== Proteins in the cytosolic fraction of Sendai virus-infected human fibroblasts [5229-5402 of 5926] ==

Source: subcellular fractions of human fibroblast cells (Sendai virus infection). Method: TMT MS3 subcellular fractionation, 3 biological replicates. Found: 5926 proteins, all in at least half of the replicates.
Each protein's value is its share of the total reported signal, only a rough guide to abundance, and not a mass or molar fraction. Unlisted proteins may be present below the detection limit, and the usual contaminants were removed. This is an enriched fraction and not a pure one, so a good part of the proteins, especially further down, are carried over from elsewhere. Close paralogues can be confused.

5229. SLC25A10, Mitochondrial dicarboxylate carrier [Q9UBX3] | 12 ppm, known location: mitochondrion
5230. ATF2, Cyclic AMP-dependent transcription factor ATF-2 [P15336] | 12 ppm, known location: nucleus and cytoplasm
5231. HABP2, Factor VII-activating protease [Q14520] | 12 ppm, known location: secreted
5232. LGALS3BP, Galectin-3-binding protein [Q08380] | 12 ppm, known location: secreted and extracellular space
5233. SLC15A4, Solute carrier family 15 member 4 [Q8N697] | 12 ppm, known location: lysosome and endosome membrane
5234. SUPT20H, Transcription factor SPT20 homolog [Q8NEM7] | 12 ppm, known location: nucleus
5235. CA12, Carbonic anhydrase 12 [O43570] | 12 ppm, known location: membrane and cell membrane
5236. IFFO2, Intermediate filament family orphan 2 [Q5TF58] | 12 ppm
5237. PLAT, Tissue-type plasminogen activator [P00750] | 12 ppm, known location: secreted and extracellular space
5238. RNF2, E3 ubiquitin-protein ligase RING2 [Q99496] | 12 ppm, known location: nucleus and cytoplasm
5239. CCHCR1, Coiled-coil alpha-helical rod protein 1 [Q8TD31] | 12 ppm, known location: cytoplasm and nucleus
5240. TIMM8A, Mitochondrial import inner membrane translocase subunit Tim8 A [O60220] | 12 ppm, known location: mitochondrion
5241. GID4, Glucose-induced degradation protein 4 homolog [Q8IVV7] | 12 ppm
5242. BLZF1, Golgin-45 [Q9H2G9] | 12 ppm, known location: Golgi and nucleus
5243. ZNF629, Zinc finger protein 629 [Q9UEG4] | 12 ppm, known location: nucleus
5244. UST, Uronyl 2-sulfotransferase [Q9Y2C2] | 12 ppm, known location: Golgi
5245. LTBP2, Latent-transforming growth factor beta-binding protein 2 [Q14767] | 12 ppm, known location: secreted and extracellular space
5246. FOXJ3, Forkhead box protein J3 [Q9UPW0] | 12 ppm, known location: nucleus
5247. TMEM62, Transmembrane protein 62 [Q0P6H9] | 12 ppm, known location: membrane
5248. KLHDC10, Kelch domain-containing protein 10 [Q6PID8] | 12 ppm, known location: nucleus and cytoplasm
5249. LRP12, Low-density lipoprotein receptor-related protein 12 [Q9Y561] | 12 ppm, known location: membrane and coated pit
5250. TRA2A, Transformer-2 protein homolog alpha [Q13595] | 12 ppm, known location: nucleus
5251. MRPL43, Large ribosomal subunit protein mL43 [Q8N983] | 12 ppm, known location: mitochondrion
5252. RHBDF1, Inactive rhomboid protein 1 [Q96CC6] | 12 ppm, known location: endoplasmic reticulum and Golgi
5253. DEPDC5, GATOR1 complex protein DEPDC5 [O75140] | 12 ppm, known location: lysosome and cytoplasm
5254. KRIT1, Krev interaction trapped protein 1 [O00522] | 12 ppm, known location: cytoplasm and cytoskeleton
5255. MRPL40, Large ribosomal subunit protein mL40 [Q9NQ50] | 12 ppm, known location: mitochondrion
5256. MND1, Meiotic nuclear division protein 1 homolog [Q9BWT6] | 12 ppm, known location: nucleus
5257. DCBLD2, Discoidin, CUB and LCCL domain-containing protein 2 [Q96PD2] | 12 ppm, known location: membrane
5258. ABCC5, ATP-binding cassette sub-family C member 5 [O15440] | 12 ppm, known location: basolateral cell membrane and Golgi
5259. SALL1, Sal-like protein 1 [Q9NSC2] | 12 ppm, known location: nucleus
5260. GTPBP6, Putative GTP-binding protein 6 [O43824] | 12 ppm
5261. HMG20A, High mobility group protein 20A [Q9NP66] | 12 ppm, known location: nucleus
5262. PLEKHO1, Pleckstrin homology domain-containing family O member 1 [Q53GL0] | 12 ppm, known location: cell membrane and nucleus
5263. BTRC, F-box/WD repeat-containing protein 1A [Q9Y297] | 12 ppm, known location: cytoplasm and nucleus
5264. MBTPS1, Membrane-bound transcription factor site-1 protease [Q14703] | 12 ppm, known location: endoplasmic reticulum and Golgi
5265. MED10, Mediator of RNA polymerase II transcription subunit 10 [Q9BTT4] | 12 ppm, known location: nucleus
5266. SIX5, Homeobox protein SIX5 [Q8N196] | 12 ppm, known location: cytoplasm and nucleus
5267. KAZN, Kazrin [Q674X7] | 12 ppm, known location: cytoplasm and cytoskeleton
5268. TAF10, Transcription initiation factor TFIID subunit 10 [Q12962] | 12 ppm, known location: nucleus
5269. SHKBP1, SH3KBP1-binding protein 1 [Q8TBC3] | 12 ppm, known location: lysosome
5270. POC1A, POC1 centriolar protein homolog A [Q8NBT0] | 12 ppm, known location: cytoplasm and cytoskeleton
5271. TIMM29, Mitochondrial import inner membrane translocase subunit Tim29 [Q9BSF4] | 12 ppm, known location: mitochondrion
5272. JADE1, Protein Jade-1 [Q6IE81] | 12 ppm, known location: nucleus and chromosome
5273. NAALADL2, Inactive N-acetylated-alpha-linked acidic dipeptidase-like protein 2 [Q58DX5] | 12 ppm, known location: membrane
5274. ENTPD6, Ectonucleoside triphosphate diphosphohydrolase 6 [O75354] | 11 ppm, known location: Golgi and secreted
5275. UBE2G2, Ubiquitin-conjugating enzyme E2 G2 [P60604] | 11 ppm, known location: endoplasmic reticulum and lipid droplet
5276. PPP1R3D, Protein phosphatase 1 regulatory subunit 3D [O95685] | 11 ppm
5277. PPP1R35, Protein phosphatase 1 regulatory subunit 35 [Q8TAP8] | 11 ppm, known location: cytoplasm and cytoskeleton
5278. DKK1, Dickkopf-related protein 1 [O94907] | 11 ppm, known location: secreted
5279. BMPER, BMP-binding endothelial regulator protein [Q8N8U9] | 11 ppm, known location: secreted
5280. THOC6, THO complex subunit 6 [Q86W42] | 11 ppm, known location: nucleus
5281. ARL6IP4, ADP-ribosylation factor-like protein 6-interacting protein 4 [Q66PJ3] | 11 ppm, known location: nucleus and nucleolus
5282. CDAN1, Codanin-1 [Q8IWY9] | 11 ppm, known location: cytoplasm and nucleus
5283. LZTS1, Leucine zipper putative tumor suppressor 1 [Q9Y250] | 11 ppm, known location: cytoplasm and cell membrane
5284. APOBEC3G, DNA dC->dU-editing enzyme APOBEC-3G [Q9HC16] | 11 ppm, known location: cytoplasm and nucleus
5285. INTS2, Integrator complex subunit 2 [Q9H0H0] | 11 ppm, known location: nucleus and cytoplasm
5286. PKP4, Plakophilin-4 [Q99569] | 11 ppm, known location: cell junction and desmosome
5287. SLC9A7, Sodium/hydrogen exchanger 7 [Q96T83] | 11 ppm, known location: Golgi and recycling endosome membrane
5288. ZCCHC9, Zinc finger CCHC domain-containing protein 9 [Q8N567] | 11 ppm, known location: nucleus and nucleolus
5289. VMA12, Vacuolar ATPase assembly protein VMA12 [Q8N511] | 11 ppm, known location: cytoplasmic vesicle and copi-coated vesicle membrane
5290. CDCA7L, Cell division cycle-associated 7-like protein [Q96GN5] | 11 ppm, known location: cytoplasm and nucleus
5291. HECW1, E3 ubiquitin-protein ligase HECW1 [Q76N89] | 11 ppm, known location: cytoplasm
5292. ATP5F1D, ATP synthase F(1) complex subunit delta, mitochondrial [P30049] | 11 ppm, known location: mitochondrion
5293. TENT4A, Terminal nucleotidyltransferase 4A [Q5XG87] | 11 ppm, known location: cytoplasm and nucleus
5294. CIAO2A, Cytosolic iron-sulfur assembly component 2A [Q9H5X1] | 11 ppm, known location: cytoplasm
5295. TIMM10B, Mitochondrial import inner membrane translocase subunit Tim10 B [Q9Y5J6] | 11 ppm, known location: mitochondrion
5296. HINT2, Adenosine 5'-monophosphoramidase HINT2 [Q9BX68] | 11 ppm, known location: mitochondrion
5297. OSTC, Oligosaccharyltransferase complex subunit OSTC [Q9NRP0] | 11 ppm, known location: endoplasmic reticulum and membrane
5298. PEX11B, Peroxisomal membrane protein 11B [O96011] | 11 ppm, known location: peroxisome
5299. ABCB8, Mitochondrial potassium channel ATP-binding subunit [Q9NUT2] | 11 ppm, known location: mitochondrion
5300. SP140L, Nuclear body protein SP140-like protein [Q9H930] | 11 ppm
5301. DHRS7B, Dehydrogenase/reductase SDR family member 7B [Q6IAN0] | 11 ppm, known location: endoplasmic reticulum
5302. PCDH18, Protocadherin-18 [Q9HCL0] | 11 ppm, known location: cell membrane
5303. THEM4, Acyl-coenzyme A thioesterase THEM4 [Q5T1C6] | 11 ppm, known location: cell membrane and cell projection
5304. SGCB, Beta-sarcoglycan [Q16585] | 11 ppm, known location: cell membrane and sarcolemma
5305. PPL, Periplakin [O60437] | 11 ppm, known location: cell junction and desmosome
5306. STX17, Syntaxin-17 [P56962] | 11 ppm, known location: endoplasmic reticulum and smooth endoplasmic reticulum membrane
5307. RBM23, Probable RNA-binding protein 23 [Q86U06] | 11 ppm, known location: nucleus
5308. COX19, Cytochrome c oxidase assembly protein COX19 [Q49B96] | 11 ppm, known location: cytoplasm and cytosol
5309. STK11IP, Serine/threonine-protein kinase 11-interacting protein [Q8N1F8] | 11 ppm, known location: cytoplasm
5310. BTD, Biotinidase [P43251] | 11 ppm, known location: secreted and extracellular space
5311. GRIK2, Glutamate receptor ionotropic, kainate 2 [Q13002] | 11 ppm, known location: cell membrane and postsynaptic cell membrane
5312. TMED3, Transmembrane emp24 domain-containing protein 3 [Q9Y3Q3] | 11 ppm, known location: endoplasmic reticulum and Golgi
5313. USP3, Ubiquitin carboxyl-terminal hydrolase 3 [Q9Y6I4] | 11 ppm, known location: nucleus and cytoplasm
5314. SLC35G2, Solute carrier family 35 member G2 [Q8TBE7] | 11 ppm, known location: cell membrane and cytoplasmic vesicle
5315. CEP162, Centrosomal protein of 162 kDa [Q5TB80] | 11 ppm, known location: cytoplasm and cytoskeleton
5316. N4BP2, NEDD4-binding protein 2 [Q86UW6] | 11 ppm, known location: cytoplasm
5317. MCL1, Induced myeloid leukemia cell differentiation protein Mcl-1 [Q07820] | 11 ppm, known location: membrane and cytoplasm
5318. ABLIM1, Actin-binding LIM protein 1 [O14639] | 11 ppm, known location: cytoplasm and cytoskeleton
5319. PRDM10, PR domain zinc finger protein 10 [Q9NQV6] | 11 ppm, known location: nucleus
5320. ZNF106, Zinc finger protein 106 [Q9H2Y7] | 11 ppm, known location: nucleus and nucleolus
5321. FBLN7, Fibulin-7 [Q53RD9] | 11 ppm, known location: secreted and extracellular space
5322. RABAC1, Prenylated Rab acceptor protein 1 [Q9UI14] | 11 ppm, known location: cell membrane and cytoplasm
5323. GFER, FAD-linked sulfhydryl oxidase ALR [P55789] | 11 ppm, known location: mitochondrion and cytoplasm
5324. MARK4, MAP/microtubule affinity-regulating kinase 4 [Q96L34] | 11 ppm, known location: cytoplasm and cytoskeleton
5325. MED22, Mediator of RNA polymerase II transcription subunit 22 [Q15528] | 11 ppm, known location: nucleus
5326. WDR20, WD repeat-containing protein 20 [Q8TBZ3] | 11 ppm, known location: cytoplasm and nucleus
5327. COLGALT2, Procollagen galactosyltransferase 2 [Q8IYK4] | 11 ppm, known location: endoplasmic reticulum
5328. MEF2D, Myocyte-specific enhancer factor 2D [Q14814] | 11 ppm, known location: nucleus
5329. MLYCD, Malonyl-CoA decarboxylase, mitochondrial [O95822] | 11 ppm, known location: cytoplasm and mitochondrion
5330. PAN2, PAN2-PAN3 deadenylation complex catalytic subunit PAN2 [Q504Q3] | 11 ppm, known location: cytoplasm and p-body
5331. YIPF4, Protein YIPF4 [Q9BSR8] | 11 ppm, known location: Golgi
5332. PRR16, Protein Largen [Q569H4] | 11 ppm
5333. MED30, Mediator of RNA polymerase II transcription subunit 30 [Q96HR3] | 11 ppm, known location: nucleus
5334. EPC2, Enhancer of polycomb homolog 2 [Q52LR7] | 11 ppm, known location: nucleus
5335. ADGRA2, Adhesion G protein-coupled receptor A2 [Q96PE1] | 11 ppm, known location: cell membrane and cell projection
5336. GEN1, Flap endonuclease GEN homolog 1 [Q17RS7] | 11 ppm, known location: nucleus
5337. ZBTB1, Zinc finger and BTB domain-containing protein 1 [Q9Y2K1] | 11 ppm, known location: nucleus and nucleoplasm
5338. TRAM1, Translocating chain-associated membrane protein 1 [Q15629] | 11 ppm, known location: endoplasmic reticulum
5339. TXNRD3, Thioredoxin reductase 3 [Q86VQ6] | 11 ppm, known location: cytoplasm and nucleus
5340. BOLA3, BolA-like protein 3 [Q53S33] | 11 ppm, known location: mitochondrion
5341. EMILIN2, EMILIN-2 [Q9BXX0] | 11 ppm, known location: secreted and extracellular space
5342. SPATA20, Spermatogenesis-associated protein 20 [Q8TB22] | 11 ppm, known location: secreted
5343. MARCHF5, E3 ubiquitin-protein ligase MARCHF5 [Q9NX47] | 11 ppm, known location: mitochondrion and endoplasmic reticulum
5344. ACTR5, Actin-related protein 5 [Q9H9F9] | 11 ppm, known location: nucleus and cytoplasm
5345. MEX3D, RNA-binding protein MEX3D [Q86XN8] | 11 ppm, known location: cytoplasm and nucleus
5346. ZNF593, Zinc finger protein 593 [O00488] | 10 ppm, known location: nucleus and nucleolus
5347. MBIP, MAP3K12-binding inhibitory protein 1 [Q9NS73] | 10 ppm, known location: nucleus and cytoplasm
5348. BCAM, Basal cell adhesion molecule [P50895] | 10 ppm, known location: cell membrane
5349. KHNYN, Protein KHNYN [O15037] | 10 ppm
5350. RFT1, Man(5)GlcNAc(2)-PP-dolichol translocation protein RFT1 [Q96AA3] | 10 ppm, known location: endoplasmic reticulum
5351. STARD3, StAR-related lipid transfer protein 3 [Q14849] | 10 ppm, known location: late endosome membrane
5352. EPSTI1, Epithelial-stromal interaction protein 1 [Q96J88] | 10 ppm
5353. MTFR1, Mitochondrial fission regulator 1 [Q15390] | 10 ppm, known location: mitochondrion
5354. OGFOD3, 2-oxoglutarate and iron-dependent oxygenase domain-containing protein 3 [Q6PK18] | 10 ppm, known location: membrane
5355. ATAD2B, ATPase family AAA domain-containing protein 2B [Q9ULI0] | 10 ppm, known location: nucleus
5356. SSBP3, Single-stranded DNA-binding protein 3 [Q9BWW4] | 10 ppm, known location: nucleus
5357. BET1, BET1 homolog [O15155] | 10 ppm, known location: endoplasmic reticulum and Golgi
5358. GXYLT1, Glucoside xylosyltransferase 1 [Q4G148] | 10 ppm, known location: membrane
5359. CMC2, COX assembly mitochondrial protein 2 homolog [Q9NRP2] | 10 ppm, known location: mitochondrion
5360. PLD2, Phospholipase D2 [O14939] | 10 ppm, known location: cell membrane
5361. CCDC127, Coiled-coil domain-containing protein 127 [Q96BQ5] | 10 ppm
5362. XPNPEP3, Xaa-Pro aminopeptidase 3 [Q9NQH7] | 10 ppm, known location: mitochondrion and cytoplasm
5363. ZNF516, Zinc finger protein 516 [Q92618] | 10 ppm, known location: nucleus
5364. LTBP4, Latent-transforming growth factor beta-binding protein 4 [Q8N2S1] | 10 ppm, known location: secreted and extracellular space
5365. CDT1, DNA replication factor Cdt1 [Q9H211] | 10 ppm, known location: nucleus and chromosome
5366. CDH6, Cadherin-6 [P55285] | 10 ppm, known location: cell membrane
5367. GSE1, Genetic suppressor element 1 [Q14687] | 10 ppm
5368. TCHP, Trichoplein keratin filament-binding protein [Q9BT92] | 10 ppm, known location: cytoplasm and cytoskeleton
5369. PSMG4, Proteasome assembly chaperone 4 [Q5JS54] | 10 ppm
5370. MED28, Mediator of RNA polymerase II transcription subunit 28 [Q9H204] | 10 ppm, known location: nucleus and cytoplasm
5371. SH3RF3, E3 ubiquitin-protein ligase SH3RF3 [Q8TEJ3] | 10 ppm
5372. SERINC1, Serine incorporator 1 [Q9NRX5] | 9.9 ppm, known location: endoplasmic reticulum
5373. BBS4, BBSome complex member BBS4 [Q96RK4] | 9.9 ppm, known location: cytoplasm and cytoskeleton
5374. PEX6, Peroxisomal ATPase PEX6 [Q13608] | 9.9 ppm, known location: cytoplasm and cytosol
5375. SVEP1, Sushi, von Willebrand factor type A, EGF and pentraxin domain-containing protein 1 [Q4LDE5] | 9.9 ppm, known location: secreted and nucleus
5376. TTC7B, Tetratricopeptide repeat protein 7B [Q86TV6] | 9.9 ppm, known location: cytoplasm and cytosol
5377. GPBP1L1, Vasculin-like protein 1 [Q9HC44] | 9.9 ppm, known location: nucleus
5378. APOL6, Apolipoprotein L6 [Q9BWW8] | 9.9 ppm, known location: cytoplasm
5379. PROCR, Endothelial protein C receptor [Q9UNN8] | 9.9 ppm, known location: membrane
5380. MEGF6, Multiple epidermal growth factor-like domains protein 6 [O75095] | 9.9 ppm, known location: secreted
5381. C2CD2, C2 domain-containing protein 2 [Q9Y426] | 9.8 ppm, known location: membrane
5382. STARD9, StAR-related lipid transfer protein 9 [Q9P2P6] | 9.8 ppm, known location: cytoplasm and cytoskeleton
5383. FYN, Tyrosine-protein kinase Fyn [P06241] | 9.8 ppm, known location: cytoplasm and nucleus
5384. FAM204A, Protein FAM204A [Q9H8W3] | 9.8 ppm
5385. NUBPL, Iron-sulfur cluster transfer protein NUBPL [Q8TB37] | 9.8 ppm, known location: mitochondrion
5386. MTERF3, Transcription termination factor 3, mitochondrial [Q96E29] | 9.8 ppm, known location: mitochondrion
5387. CLN5, Bis(monoacylglycero)phosphate synthase CLN5 [O75503] | 9.8 ppm, known location: lysosome and membrane
5388. ZNF346, Zinc finger protein 346 [Q9UL40] | 9.8 ppm, known location: nucleus and nucleolus
5389. ZNRF2, E3 ubiquitin-protein ligase ZNRF2 [Q8NHG8] | 9.8 ppm, known location: endosome membrane and lysosome
5390. TMEM126A, Transmembrane protein 126A [Q9H061] | 9.8 ppm, known location: mitochondrion
5391. GNPTG, N-acetylglucosamine-1-phosphotransferase subunit gamma [Q9UJJ9] | 9.8 ppm, known location: secreted and Golgi
5392. SLC5A3, Sodium/myo-inositol cotransporter [P53794] | 9.8 ppm, known location: apical cell membrane and basolateral cell membrane
5393. FDX1, Adrenodoxin, mitochondrial [P10109] | 9.7 ppm, known location: mitochondrion
5394. RPUSD4, Pseudouridylate synthase RPUSD4, mitochondrial [Q96CM3] | 9.7 ppm, known location: mitochondrion and nucleus
5395. MTO1, 5-taurinomethyluridine-[tRNA] synthase subunit MTO1, mitochondrial [Q9Y2Z2] | 9.7 ppm, known location: mitochondrion
5396. AMOTL1, Angiomotin-like protein 1 [Q8IY63] | 9.7 ppm, known location: cell junction and tight junction
5397. SHB, SH2 domain-containing adapter protein B [Q15464] | 9.7 ppm, known location: cytoplasm and cell membrane
5398. NABP2, SOSS complex subunit B1 [Q9BQ15] | 9.7 ppm, known location: nucleus
5399. MRPS2, Small ribosomal subunit protein uS2m [Q9Y399] | 9.7 ppm, known location: mitochondrion
5400. RASGRF2, Ras-specific guanine nucleotide-releasing factor 2 [O14827] | 9.7 ppm, known location: cytoplasm and cell membrane
5401. RCAN3, Calcipressin-3 [Q9UKA8] | 9.7 ppm
5402. YIF1B, Protein YIF1B [Q5BJH7] | 9.6 ppm, known location: endoplasmic reticulum and Golgi